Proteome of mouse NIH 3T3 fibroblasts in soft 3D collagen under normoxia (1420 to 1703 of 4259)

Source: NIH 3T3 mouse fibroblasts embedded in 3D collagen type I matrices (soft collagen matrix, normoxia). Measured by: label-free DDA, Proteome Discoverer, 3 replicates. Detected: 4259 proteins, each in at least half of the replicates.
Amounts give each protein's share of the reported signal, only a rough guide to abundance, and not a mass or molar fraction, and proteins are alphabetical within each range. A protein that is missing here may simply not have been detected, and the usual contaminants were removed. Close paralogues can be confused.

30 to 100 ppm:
* Abcb10 ATP-binding cassette sub-family B member 10, mitochondrial
* Abhd16a Phosphatidylserine lipase ABHD16A
* Abi1 Abl interactor 1
* Acaa1a 3-ketoacyl-CoA thiolase A, peroxisomal
* Acsl1 Long-chain-fatty-acid--CoA ligase 1
* Actl6a Actin-like protein 6A
* Adi1 Acireductone dioxygenase
* Adprh ADP-ribosylhydrolase ARH1
* Aebp1 Adipocyte enhancer-binding protein 1
* Ahcyl1 S-adenosylhomocysteine hydrolase-like protein 1
* Aip AH receptor-interacting protein
* Akr7a2 Aflatoxin B1 aldehyde reductase member 2
* Amacr Alpha-methylacyl-CoA racemase
* Ampd2 AMP deaminase 2
* Anapc1 Anaphase-promoting complex subunit 1
* Ap1g1 AP-1 complex subunit gamma-1
* Ap1m1 AP-1 complex subunit mu-1
* Ap2s1 AP-2 complex subunit sigma
* Ap3d1 AP-3 complex subunit delta-1
* Apeh Acylamino-acid-releasing enzyme
* Apool MICOS complex subunit Mic27
* Arfgap3 ADP-ribosylation factor GTPase-activating protein 3
* Arfip1 Arfaptin-1
* Arhgef1 Rho guanine nucleotide exchange factor 1
* Arl6ip5 PRA1 family protein 3
* Asl Argininosuccinate lyase
* Atox1 Copper transport protein ATOX1
* Atp5mj ATP synthase F(0) complex subunit j, mitochondrial
* Atp6v0d1 V-type proton ATPase subunit d 1
* Atp6v1d V-type proton ATPase subunit D
* Bag6 Large proline-rich protein BAG6
* Bcas2 Pre-mRNA-splicing factor SPF27
* Bcat1 Branched-chain-amino-acid aminotransferase, cytosolic
* Bpnt2 Golgi-resident adenosine 3',5'-bisphosphate 3'-phosphatase
* Btf3l4 Transcription factor BTF3 homolog 4
* Bzw2 eIF5-mimic protein 1
* Ca13 Carbonic anhydrase 13
* Cand2 Cullin-associated NEDD8-dissociated protein 2
* Carm1 Histone-arginine methyltransferase CARM1
* Ccar1 Cell division cycle and apoptosis regulator protein 1
* Ccdc22 Coiled-coil domain-containing protein 22
* Ccdc51 Mitochondrial potassium channel
* Cdc16 Cell division cycle protein 16 homolog
* Cdc42bpb Serine/threonine-protein kinase MRCK beta
* Cdk7 Cyclin-dependent kinase 7
* Cdk9 Cyclin-dependent kinase 9
* Cfdp1 Craniofacial development protein 1
* Chtop Chromatin target of PRMT1 protein
* Cisd1 CDGSH iron-sulfur domain-containing protein 1
* Clic4 Chloride intracellular channel protein 4
* Cmtr1 Cap-specific mRNA (nucleoside-2'-O-)-methyltransferase 1
* Cnot9 CCR4-NOT transcription complex subunit 9
* Cog4 Conserved oligomeric Golgi complex subunit 4
* Col16a1 Collagen alpha-1(XVI) chain
* Cope Coatomer subunit epsilon
* Copg2 Coatomer subunit gamma-2
* Cops7a COP9 signalosome complex subunit 7a
* Cox5b Cytochrome c oxidase subunit 5B, mitochondrial
* Cpq Carboxypeptidase Q
* Cpt1a Carnitine O-palmitoyltransferase 1, liver isoform
* Crk Adapter molecule crk
* Cul5 Cullin-5
* Cyb5r1 NADH-cytochrome b5 reductase 1
* Cyrib CYFIP-related Rac1 interactor B
* Dap Death-associated protein 1
* Dap3 Small ribosomal subunit protein mS29
* Dcaf8 DDB1- and CUL4-associated factor 8
* Dcakd Dephospho-CoA kinase domain-containing protein
* Dctn3 Dynactin subunit 3
* Dcxr L-xylulose reductase
* Dennd4c DENN domain-containing protein 4C
* Dhcr24 Delta(24)-sterol reductase
* Dis3 Exosome complex exonuclease RRP44
* Dnaja1 DnaJ homolog subfamily A member 1
* Dnajb4 DnaJ homolog subfamily B member 4
* Dnajc8 DnaJ homolog subfamily C member 8
* Dnmt1 DNA (cytosine-5)-methyltransferase 1
* Dnttip2 Deoxynucleotidyltransferase terminal-interacting protein 2
* Dpm1 Dolichol-phosphate mannosyltransferase subunit 1
* Dpp7 Dipeptidyl peptidase 2
* Dtymk Thymidylate kinase
* Dusp3 Dual specificity protein phosphatase 3
* Dynlrb1 Dynein light chain roadblock-type 1
* Edc4 Enhancer of mRNA-decapping protein 4
* Efl1 Elongation factor-like GTPase 1
* Eif1 Eukaryotic translation initiation factor 1
* Elac2 Zinc phosphodiesterase ELAC protein 2
* Elp3 Elongator complex protein 3
* Eps8 Epidermal growth factor receptor kinase substrate 8
* Ero1a ERO1-like protein alpha
* Exoc5 Exocyst complex component 5
* Exoc7 Exocyst complex component 7
* Faf2 FAS-associated factor 2
* Far1 Fatty acyl-CoA reductase 1
* Farp1 FERM, ARHGEF and pleckstrin domain-containing protein 1
* Fech Ferrochelatase, mitochondrial
* Fermt2 Fermitin family homolog 2
* Fis1 Mitochondrial fission 1 protein
* Flot2 Flotillin-2
* Fntb Protein farnesyltransferase subunit beta
* G3bp2 Ras GTPase-activating protein-binding protein 2
* Galk1 Galactokinase
* Gmds GDP-mannose 4,6 dehydratase
* Gmfb Glia maturation factor beta
* Golga4 Golgin subfamily A member 4
* Golga5 Golgin subfamily A member 5
* Gpt2 Alanine aminotransferase 2
* Grb10 Growth factor receptor-bound protein 10
* Gsr Glutathione reductase, mitochondrial
* Gys1 Glycogen [starch] synthase, muscle
* Hat1 Histone acetyltransferase type B catalytic subunit
* Hmgb3 High mobility group protein B3
* Hook3 Protein Hook homolog 3
* Idh3g Isocitrate dehydrogenase [NAD] subunit gamma 1, mitochondrial
* Ifi204 Interferon-activable protein 204
* Ikbip Inhibitor of nuclear factor kappa-B kinase-interacting protein
* Ist1 IST1 homolog
* Jpt2 Jupiter microtubule associated homolog 2
* Kank2 KN motif and ankyrin repeat domain-containing protein 2
* Klc2 Kinesin light chain 2
* Kpna3 Importin subunit alpha-4
* Lancl2 LanC-like protein 2
* Larp1 La-related protein 1
* Lin7c Protein lin-7 homolog C
* Lyar Cell growth-regulating nucleolar protein
* M6pr Cation-dependent mannose-6-phosphate receptor
* Map1a Microtubule-associated protein 1A
* Map1s Microtubule-associated protein 1S
* Map2k6 Dual specificity mitogen-activated protein kinase kinase 6
* Map3k20 Mitogen-activated protein kinase kinase kinase 20
* Map7d1 MAP7 domain-containing protein 1
* Mapk14 Mitogen-activated protein kinase 14
* Memo1 Protein MEMO1
* Metap1 Methionine aminopeptidase 1
* Mlkl Mixed lineage kinase domain-like protein
* Mmp2 72 kDa type IV collagenase
* Mmut Methylmalonyl-CoA mutase, mitochondrial
* Mov10 Putative helicase MOV-10
* Mpc2 Mitochondrial pyruvate carrier 2
* Mpst 3-mercaptopyruvate sulfurtransferase
* Mrpl15 Large ribosomal subunit protein uL15m
* Mrpl17 Large ribosomal subunit protein bL17m
* Mrpl39 Large ribosomal subunit protein mL39
* Mrps22 Small ribosomal subunit protein mS22
* Mrps27 Small ribosomal subunit protein mS27
* Mrps30 Large ribosomal subunit protein mL65
* Mrps34 Small ribosomal subunit protein mS34
* Mrps7 Small ribosomal subunit protein uS7m
* Mrps9 Small ribosomal subunit protein uS9m
* Mta1 Metastasis-associated protein MTA1
* Mtrex Exosome RNA helicase MTR4
* Myo1e Unconventional myosin-Ie
* Naa10 N-alpha-acetyltransferase 10
* Naa25 N-alpha-acetyltransferase 25, NatB auxiliary subunit
* Naa50 N-alpha-acetyltransferase 50
* Naalad2 N-acetylated-alpha-linked acidic dipeptidase 2
* Nans N-acetylneuraminate-9-phosphate synthase
* Ncapd2 Condensin complex subunit 1
* Ncoa5 Nuclear receptor coactivator 5
* Ndufs1 NADH-ubiquinone oxidoreductase 75 kDa subunit, mitochondrial
* Nipsnap1 Protein NipSnap homolog 1
* Nipsnap2 Protein NipSnap homolog 2
* Npc1 NPC intracellular cholesterol transporter 1
* Nploc4 Nuclear protein localization protein 4 homolog
* Nub1 NEDD8 ultimate buster 1
* Nucb2 Nucleobindin-2
* Nudcd1 NudC domain-containing protein 1
* Nudt9 ADP-ribose pyrophosphatase, mitochondrial
* Nup160 Nuclear pore complex protein Nup160
* Nup62 Nuclear pore glycoprotein p62
* Nxf1 Nuclear RNA export factor 1
* Ostf1 Osteoclast-stimulating factor 1
* Paf1 RNA polymerase II-associated factor 1 homolog
* Pafah1b2 Platelet-activating factor acetylhydrolase IB subunit alpha2
* Palld Palladin
* Parn Poly(A)-specific ribonuclease PARN
* Pcmt1 Protein-L-isoaspartate(D-aspartate) O-methyltransferase
* Pcnp PEST proteolytic signal-containing nuclear protein
* Pdhx Pyruvate dehydrogenase protein X component, mitochondrial
* Pfdn2 Prefoldin subunit 2
* Pgp Glycerol-3-phosphate phosphatase
* Pgrmc2 Membrane-associated progesterone receptor component 2
* Pitpnb Phosphatidylinositol transfer protein beta isoform
* Pmpca Mitochondrial-processing peptidase subunit alpha
* Poglut3 Protein O-glucosyltransferase 3
* Ppil1 Peptidyl-prolyl cis-trans isomerase-like 1
* Ppm1a Protein phosphatase 1A
* Ppp1cb Serine/threonine-protein phosphatase PP1-beta catalytic subunit
* Ppp1r18 Phostensin
* Ppp1r7 Protein phosphatase 1 regulatory subunit 7
* Prkaa1 5'-AMP-activated protein kinase catalytic subunit alpha-1
* Prkca Protein kinase C alpha type
* Prpf3 U4/U6 small nuclear ribonucleoprotein Prp3
* Prpf4 U4/U6 small nuclear ribonucleoprotein Prp4
* Prpsap1 Phosphoribosyl pyrophosphate synthase-associated protein 1
* Prrc2c Protein PRRC2C
* Psmd4 26S proteasome non-ATPase regulatory subunit 4
* Psmd9 26S proteasome non-ATPase regulatory subunit 9
* Pspc1 Paraspeckle component 1
* Ptgis Prostacyclin synthase
* Ptk2 Focal adhesion kinase 1
* Ptpn1 Tyrosine-protein phosphatase non-receptor type 1
* Pura Transcriptional activator protein Pur-alpha
* Pwp2 Periodic tryptophan protein 2 homolog
* Pxk PX domain-containing protein kinase-like protein
* Qdpr Dihydropteridine reductase
* Rab12 Ras-related protein Rab-12
* Rab21 Ras-related protein Rab-21
* Rab3gap1 Rab3 GTPase-activating protein catalytic subunit
* Rab43 Ras-related protein Rab-43
* Rab5c Ras-related protein Rab-5C
* Rab8a Ras-related protein Rab-8A
* Rad50 DNA repair protein RAD50
* Ralb Ras-related protein Ral-B
* Rap1gds1 Rap1 GTPase-GDP dissociation stimulator 1
* Rars2 Probable arginine--tRNA ligase, mitochondrial
* Rbm12 RNA-binding protein 12
* Rbm26 RNA-binding protein 26
* Rbm28 RNA-binding protein 28
* Renbp N-acylglucosamine 2-epimerase
* Rexo4 RNA exonuclease 4
* Rnps1 RNA-binding protein with serine-rich domain 1
* Rprd1b Regulation of nuclear pre-mRNA domain-containing protein 1B
* Rps19bp1 Active regulator of SIRT1
* Rraga Ras-related GTP-binding protein A
* Rrp12 RRP12-like protein
* Sar1b Small COPII coat GTPase SAR1B
* Sart1 U4/U6.U5 tri-snRNP-associated protein 1
* Scarb2 Lysosome membrane protein 2
* Sgta Small glutamine-rich tetratricopeptide repeat-containing protein alpha
* Smap1 Stromal membrane-associated protein 1
* Smarcd2 SWI/SNF-related matrix-associated actin-dependent regulator of chromatin subfamily D member 2
* Smpd4 Sphingomyelin phosphodiesterase 4
* Smu1 WD40 repeat-containing protein SMU1
* Sntb2 Beta-2-syntrophin
* Srrm1 Serine/arginine repetitive matrix protein 1
* Srsf10 Serine/arginine-rich splicing factor 10
* Srsf4 Serine/arginine-rich splicing factor 4
* Srsf9 Serine/arginine-rich splicing factor 9
* Ssr1 Translocon-associated protein subunit alpha
* Stat6 Signal transducer and transcription activator 6
* Stk3 Serine/threonine-protein kinase 3
* Stoml2 Stomatin-like protein 2, mitochondrial
* Sugt1 Protein SGT1 homolog
* Sumo1 Small ubiquitin-related modifier 1
* Syne3 Nesprin-3
* Tars2 Threonine--tRNA ligase, mitochondrial
* Tbcd Tubulin-specific chaperone D
* Tbrg4 FAST kinase domain-containing protein 4
* Tcaf2 TRPM8 channel-associated factor 2
* Tes Testin
* Tiprl TIP41-like protein
* Tln2 Talin-2
* Tmod3 Tropomodulin-3
* Tmx1 Thioredoxin-related transmembrane protein 1
* Tmx3 Protein disulfide-isomerase TMX3
* Tnpo3 Transportin-3
* Top2a DNA topoisomerase 2-alpha
* Tpp1 Tripeptidyl-peptidase 1
* Trappc3 Trafficking protein particle complex subunit 3
* Trim16 Tripartite motif-containing protein 16
* Tuba1c Tubulin alpha-1C chain
* Tubg1 Tubulin gamma-1 chain
* Uaca Uveal autoantigen with coiled-coil domains and ankyrin repeats
* Ublcp1 Ubiquitin-like domain-containing CTD phosphatase 1
* Ubqln1 Ubiquilin-1
* Uchl3 Ubiquitin carboxyl-terminal hydrolase isozyme L3
* Uchl5 Ubiquitin carboxyl-terminal hydrolase isozyme L5
* Usp47 Ubiquitin carboxyl-terminal hydrolase 47
* Utp15 U3 small nucleolar RNA-associated protein 15 homolog
* Vasp Vasodilator-stimulated phosphoprotein
* Vps4b Vacuolar protein sorting-associated protein 4B
* Vta1 Vacuolar protein sorting-associated protein VTA1 homolog
* Washc1 WASH complex subunit 1
* Washc5 WASH complex subunit 5
* Xab2 Pre-mRNA-splicing factor SYF1
* Xpot Exportin-T
* Xrcc6 X-ray repair cross-complementing protein 6
* Ykt6 Synaptobrevin homolog YKT6
* Ythdf3 YTH domain-containing family protein 3
* Zc3h14 Zinc finger CCCH domain-containing protein 14
* Zc3h18 Zinc finger CCCH domain-containing protein 18
* Zfr Zinc finger RNA-binding protein
* Zpr1 Zinc finger protein ZPR1